# Protein FAM50A (fam50a) in Danio rerio

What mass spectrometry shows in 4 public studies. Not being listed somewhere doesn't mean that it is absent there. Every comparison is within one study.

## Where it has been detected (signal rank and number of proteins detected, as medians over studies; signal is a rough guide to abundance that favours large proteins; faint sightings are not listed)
- embryo: rank 2800 of 7700 (1 study)
- PAC2 cells: rank 2600 of 6400 (1 study)
- larval trunk: rank 2500 of 5700 (1 study)
- atrium: rank 3700 of 5300 (1 study)